S100A9 (Protein S100-A9), Homo sapiens (entries 1 to 224 of 674)

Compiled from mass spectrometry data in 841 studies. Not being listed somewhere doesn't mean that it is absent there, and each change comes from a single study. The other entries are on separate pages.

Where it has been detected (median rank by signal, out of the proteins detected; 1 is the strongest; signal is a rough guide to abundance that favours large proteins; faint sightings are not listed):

- skin organoid epidermis [rank 1 of 7100 (1 study)]
- leukocytes [rank 1 of 880 (1 study)]
- neutrophils [rank 2 of 2900 (5 studies, 1 to 8)]
- buccal epithelial cells [rank 1 of 440 (1 study)]
- monocyte-derived mature dendritic cells (Homo sapiens with Human alphaherpesvirus 2) [rank 3 of 3900 (1 study)]
- NB4 cells [rank 3 of 3800 (1 study)]
- kidney stone [rank 1 of 400 (1 study)]
- vertebra [rank 4 of 5700 (1 study)]
- blood neutrophils [rank 4 of 3500 (10 studies, middle half 3 to 7)]
- dental plaque (microbial community with Homo sapiens) [rank 3 of 2500 (1 study)]
- monocyte-derived mature dendritic cells (Homo sapiens with Human alphaherpesvirus 1) [rank 4 of 3900 (1 study)]
- white blood cells [rank 4 of 2100 (2 studies, 1 to 6)]
- head and neck squamous cell carcinoma tumor [rank 8 of 9200 (1 study)]
- vagina (microbial community with Homo sapiens) [rank 2 of 520 (1 study)]
- pelvis [rank 7 of 5400 (1 study)]
- vertebral bone marrow [rank 3 of 760 (1 study)]
- mature monocyte-derived dendritic cells (Homo sapiens with human herpesvirus 2) [rank 7 of 3800 (1 study)]
- mature monocyte-derived dendritic cells [rank 8 of 3800 (1 study)]
- monocyte-derived mature dendritic cells [rank 9 of 3900 (1 study)]
- mature monocyte-derived dendritic cells (Homo sapiens with human herpesvirus 1) [rank 9 of 3800 (1 study)]
- vertebral bone [rank 3 of 360 (1 study)]
- esophageal epithelium [rank 8 of 2500 (1 study)]
- municipal wastewater influent (microbial community with Homo sapiens) [rank 17 of 9000 (1 study)]
- monocytes [rank 10 of 2900 (4 studies, 1 to 28)]
- bronchoalveolar lavage fluid (Homo sapiens with Severe acute respiratory syndrome coronavirus 2) [rank 5 of 720 (1 study)]
- bone marrow leukemic blasts [rank 9 of 2200 (1 study)]
- mobilized peripheral blood CD34+ cells [rank 18 of 8300 (1 study)]
- gingival crevicular fluid (Homo sapiens with microbial community) [rank 10 of 2500 (1 study)]
- bronchial epithelial cells (Homo sapiens with Severe acute respiratory syndrome-related coronavirus) [rank 16 of 5400 (1 study)]
- low-density neutrophils [rank 13 of 3200 (1 study)]
- pelvis bone marrow [rank 17 of 5500 (1 study)]
- gingiva [rank 9 of 1400 (1 study)]
- Mono-Mac-6 cells [rank 21 of 6000 (1 study)]
- epidermis of skin equivalent [rank 17 of 3700 (1 study)]
- uterine fluid [rank 14 of 2400 (1 study)]
- SKM-1 cells [rank 23 of 6000 (1 study)]
- lung alveoli [rank 13 of 1700 (1 study)]
- tumor interstitial fluid [rank 12 of 1400 (2 studies, 4 to 20)]
- gingival crevicular fluid [rank 10 of 880 (1 study)]
- oral squamous cell carcinoma [rank 23 of 4600 (1 study)]
- bronchial epithelial cells (Homo sapiens with Severe acute respiratory syndrome coronavirus 2) [rank 25 of 5400 (1 study)]
- ocular surface [rank 14 of 1600 (1 study)]
- vertebra bone marrow [rank 26 of 5400 (1 study)]
- peripheral blood leukemia cells [rank 27 of 5600 (3 studies, 21 to 210)]
- monocyte-derived dendritic cells [rank 18 of 2100 (1 study)]
- MM6 cells [rank 31 of 5900 (1 study)]
- tear fluid and conjunctival cells [rank 14 of 1100 (1 study)]
- organotypic epidermis [rank 37 of 6700 (1 study)]
- tear fluid [rank 21 of 2100 (8 studies, middle half 16 to 24)]
- mature scar [rank 18 of 1400 (1 study)]
- esophagus [rank 26 of 2800 (6 studies, 7 to 150)]
- peripheral blood AML blasts [rank 37 of 5500 (1 study)]
- monocytes (Homo sapiens with Zika virus) [rank 28 of 2800 (1 study)]
- nasal secretions [rank 21 of 1400 (1 study)]
- saliva (microbial community with Homo sapiens) [rank 20 of 1200 (2 studies, 16 to 25)]
- stool microbiome (microbial community with Homo sapiens) [rank 16 of 720 (1 study)]
- bone marrow [rank 38 of 3800 (2 studies, 13 to 64)]
- mural thrombus [rank 27 of 1700 (1 study)]
- stratum corneum [rank 28 of 1800 (2 studies, 4 to 53)]
- dental calculus (microbial community with Homo sapiens) [rank 6 of 86 (6 studies, 2 to 13)]
- skull [rank 48 of 4200 (2 studies, 20 to 76)]
- skull bone marrow [rank 49 of 4300 (1 study)]
- salivary gland stones [rank 10 of 190 (2 studies, 6 to 15)]
- sputum [rank 24 of 960 (5 studies, 1 to 51)]
- peripheral blood mononuclear cells [rank 64 of 6100 (4 studies, 6 to 690)]
- cervix [rank 18 of 460 (1 study)]
- dental calculus [rank 6 of 38 (4 studies, 3 to 7)]
- CD34+ hematopoietic stem/progenitor cells [rank 80 of 7000 (1 study)]
- colorectal tumor [rank 63 of 4000 (5 studies, 25 to 120)]
- surgical drain fluid [rank 42 of 1700 (1 study)]
- intermediate monocytes [rank 66 of 4100 (1 study)]
- inner limiting membrane [rank 27 of 670 (1 study)]
- epiretinal membrane [rank 36 of 1200 (1 study)]
- HGEK-16 gingival keratinocytes (Homo sapiens with Aggregatibacter actinomycetemcomitans) [rank 62 of 3300 (1 study)]
- endometrial organoids [rank 36 of 1100 (1 study)]
- feces (microbial community with Homo sapiens) [rank 16 of 220 (4 studies, 7 to 39)]
- monocyte-derived macrophages [rank 66 of 3400 (11 studies, middle half 34 to 340)]
- saliva [rank 28 of 530 (16 studies, middle half 15 to 48)]
- pancreatic tumor epithelium [rank 70 of 3200 (1 study)]
- stool [rank 25 of 370 (1 study)]
- fibroblastic foci [rank 58 of 2000 (2 studies, 25 to 91)]
- wound fluid [rank 36 of 750 (1 study)]
- liver metastasis [rank 110 of 7000 (1 study)]
- skeletal muscle interstitial fluid [rank 26 of 380 (1 study)]
- drain fluid [rank 53 of 1500 (1 study)]
- pancreatic tumor [rank 100 of 5100 (4 studies, 47 to 130)]
- lung [rank 81 of 3100 (11 studies, middle half 58 to 170)]
- intracranial artery [rank 31 of 420 (1 study)]
- feces [rank 38 of 610 (1 study)]
- pancreatic tumor stroma [rank 72 of 1900 (1 study)]
- pancreatic stroma [rank 75 of 2000 (1 study)]
- sonicate fluid [rank 74 of 1900 (2 studies, 36 to 110)]
- acute myeloid leukemia cells [rank 120 of 4300 (1 study)]
- lymph [rank 28 of 250 (1 study)]
- alveoli [rank 66 of 1400 (1 study)]
- leukemic stem/progenitor cells [rank 160 of 7800 (1 study)]
- cerebral thrombus [rank 41 of 530 (1 study)]
- spleen [rank 100 of 3200 (1 study)]
- limbal epithelial stem cells [rank 120 of 4100 (1 study)]
- epidermis [rank 72 of 1400 (6 studies, 10 to 1200)]
- HGEK-16 gingival keratinocytes (Homo sapiens with Aggregatibacter aphrophilus) [rank 110 of 3300 (1 study)]
- AML blasts [rank 150 of 5800 (2 studies, 40 to 260)]
- intestine [rank 91 of 2200 (1 study)]
- inner foreskin [rank 48 of 580 (1 study)]
- cerebrospinal fluid (Homo sapiens with Streptococcus pneumoniae) [rank 27 of 160 (1 study)]
- metastatic pancreatic ductal adenocarcinoma tumor [rank 180 of 7000 (1 study)]
- melanoma [rank 170 of 6100 (2 studies, 68 to 280)]
- upper respiratory tract swabs (Homo sapiens with Severe acute respiratory syndrome coronavirus 2) [rank 80 of 1200 (1 study)]
- blood [rank 72 of 950 (3 studies, 42 to 820)]
- semen [rank 100 of 1800 (1 study)]
- bile duct [rank 130 of 2800 (2 studies, 41 to 210)]
- HGEK-16 gingival keratinocytes [rank 140 of 3100 (1 study)]
- colon submucosa/wall [rank 140 of 3000 (1 study)]
- transplanted colon organoids [rank 170 of 4700 (1 study)]
- pleura [rank 190 of 5500 (1 study)]
- PLB-985 cells [rank 200 of 5900 (1 study)]
- honeycomb cyst airway [rank 150 of 3500 (1 study)]
- HGEK-16 gingival keratinocytes (Homo sapiens with Aggregatibacter aphrophilus with Aggregatibacter actinomycetemcomitans) [rank 150 of 3300 (1 study)]
- oral squamous cell carcinoma tissue [rank 110 of 1700 (1 study)]
- small airway [rank 150 of 2600 (1 study)]
- gastric tumor tissue [rank 120 of 1500 (1 study)]
- bronchoalveolar lavage fluid [rank 130 of 1800 (5 studies, 12 to 280)]
- ileum [rank 180 of 3500 (1 study)]
- tubulointerstitium [rank 110 of 1300 (1 study)]
- epithelium overlying fibroblastic foci [rank 160 of 2500 (1 study)]
- B cells [rank 160 of 2400 (2 studies, 98 to 210)]
- CHP-212 cells [rank 140 of 1900 (1 study)]
- urothelial tumor cells [rank 200 of 3700 (1 study)]
- urinary bladder [rank 180 of 3100 (2 studies, 90 to 270)]
- amniotic fluid cells [rank 140 of 1800 (3 studies, 7 to 170)]
- urine [rank 100 of 930 (14 studies, middle half 43 to 180)]
- uterosacral ligament [rank 98 of 870 (1 study)]
- tonsil [rank 200 of 3600 (2 studies, 14 to 390)]
- gastric tumor stroma [rank 140 of 1500 (1 study)]
- skin [rank 150 of 1800 (16 studies, middle half 82 to 700)]
- glomeruli [rank 140 of 1600 (3 studies, 38 to 170)]
- seminal plasma [rank 99 of 780 (1 study)]
- thrombus [rank 150 of 1800 (2 studies, 27 to 280)]
- Purkinje cells [rank 220 of 3400 (1 study)]
- type 1 skeletal muscle fibers [rank 170 of 1900 (1 study)]
- exocrine pancreas parenchyma [rank 200 of 2500 (1 study)]
- occipital artery [rank 260 of 4200 (1 study)]
- intervertebral disc (Homo sapiens with Mycobacterium tuberculosis) [rank 150 of 1400 (1 study)]
- lung adenocarcinoma [rank 290 of 4800 (2 studies, 190 to 400)]
- distal colon [rank 170 of 1600 (1 study)]
- urothelial tumoroids [rank 270 of 3800 (1 study)]
- myocardium [rank 230 of 2800 (1 study)]
- arterial media [rank 110 of 670 (1 study)]
- exhaled breath condensate [rank 72 of 270 (1 study)]
- exocrine pancreas [rank 340 of 5800 (2 studies, 230 to 450)]
- lung tumor [rank 310 of 4700 (5 studies, 61 to 770)]
- carotid atherosclerotic plaque [rank 250 of 3000 (2 studies, 210 to 290)]
- MDA-MB-468 cells [rank 360 of 6200 (4 studies, 77 to 1100)]
- CD4+CCR6+ T cells [rank 340 of 5000 (1 study)]
- sweat [rank 150 of 920 (2 studies, 140 to 150)]
- circulating osteoprogenitor cells [rank 260 of 2900 (1 study)]
- lung airway cells [rank 200 of 1500 (1 study)]
- hair shaft [rank 110 of 440 (1 study)]
- iPSC-derived macrophages [rank 400 of 5300 (3 studies, 380 to 2500)]
- type 2 skeletal muscle fibers [rank 240 of 1900 (1 study)]
- peripheral blood leukocytes [rank 360 of 4100 (1 study)]
- ovarian tumor [rank 490 of 7300 (3 studies, 250 to 650)]
- granulosa cells [rank 360 of 4000 (4 studies, 240 to 570)]
- lymph node perfusate [rank 220 of 1500 (1 study)]
- endometrium [rank 370 of 4000 (1 study)]
- craniopharyngioma [rank 350 of 3600 (1 study)]
- THP-1 cells [rank 440 of 5500 (12 studies, middle half 96 to 1800)]
- cerebral arteries [rank 120 of 430 (1 study)]
- microglia [rank 530 of 7200 (1 study)]
- carotid artery [rank 220 of 1300 (2 studies, 190 to 250)]
- THP-1 macrophages [rank 360 of 3100 (5 studies, 310 to 1500)]
- synovial fibroblasts [rank 300 of 2200 (1 study)]
- cardiac fibroblasts [rank 400 of 3900 (1 study)]
- ovarian carcinoma [rank 430 of 4400 (1 study)]
- melanoma tumor [rank 340 of 2700 (1 study)]
- thyroid [rank 280 of 1900 (1 study)]
- brain parenchyma [rank 160 of 570 (1 study)]
- SK-BR-3 cells [rank 490 of 5600 (3 studies, 240 to 570)]
- rectal cancer [rank 420 of 4000 (1 study)]
- subcutaneous adipose tissue [rank 430 of 3900 (3 studies, 200 to 530)]
- outer foreskin [rank 170 of 600 (1 study)]
- bone marrow plasma cells [rank 430 of 3900 (1 study)]
- olfactory mucosa [rank 400 of 3300 (1 study)]
- exhaled breath condensate (Homo sapiens with Mycobacterium tuberculosis) [rank 110 of 240 (1 study)]
- infrarenal aorta [rank 350 of 2300 (1 study)]
- bronchial epithelial cells [rank 440 of 3700 (3 studies, 16 to 920)]
- brain capillary [rank 150 of 390 (1 study)]
- nasal epithelium ALI culture (Homo sapiens with Severe acute respiratory syndrome coronavirus 2) [rank 480 of 4300 (1 study)]
- ileal surface epithelium [rank 240 of 1100 (1 study)]
- colon [rank 440 of 3500 (10 studies, middle half 120 to 900)]
- lens capsule [rank 190 of 680 (2 studies, 43 to 340)]
- nasal epithelium ALI culture [rank 490 of 4300 (1 study)]
- femoral artery [rank 450 of 3600 (1 study)]
- meninges [rank 430 of 3100 (1 study)]
- naive B cells [rank 440 of 3300 (2 studies, 170 to 710)]
- skeletal muscle fibers [rank 380 of 2400 (4 studies, 220 to 800)]
- temporal artery [rank 500 of 4200 (1 study)]
- soleus muscle [rank 540 of 4700 (2 studies, 490 to 580)]
- OCI-AML2 cells [rank 570 of 5200 (2 studies, 230 to 910)]
- THP-1 cells (Homo sapiens with Semliki Forest virus) [rank 550 of 4900 (1 study)]
- blood serum [rank 170 of 440 (9 studies, middle half 81 to 240)]
- lymph node [rank 360 of 2000 (1 study)]
- breast tumor [rank 490 of 3700 (8 studies, middle half 270 to 1000)]
- visceral adipose tissue [rank 390 of 2400 (2 studies, 100 to 680)]
- mitral valve [rank 440 of 3000 (1 study)]
- glomerulus [rank 330 of 1600 (6 studies, 16 to 560)]
- proximal colon [rank 320 of 1600 (1 study)]
- coronary artery [rank 250 of 880 (1 study)]
- vitreous humor [rank 210 of 600 (2 studies, 79 to 340)]
- gastric tumor tissue immune cells [rank 350 of 1600 (1 study)]
- decidua [rank 380 of 1900 (1 study)]
- red blood cells [rank 200 of 480 (6 studies, 35 to 310)]
- synovial fluid [rank 160 of 310 (3 studies, 55 to 220)]
- liver [rank 620 of 4700 (19 studies, middle half 250 to 850)]
- CD8+ T cells [rank 470 of 2600 (3 studies, 340 to 1200)]
- substantia nigra [rank 670 of 5200 (1 study)]
- H1944 cells [rank 480 of 2700 (1 study)]
- sperm [rank 480 of 2400 (8 studies, middle half 370 to 580)]
- synovial membrane [rank 820 of 7000 (1 study)]
- CD34+ bone marrow cells [rank 630 of 4100 (1 study)]
- HBEC3-KT cells [rank 700 of 4600 (1 study)]
- left ventricle myocardium [rank 540 of 2700 (3 studies, 250 to 970)]
- colon goblet cells [rank 860 of 6800 (1 study)]
- choroid plexus organoids [rank 840 of 6300 (1 study)]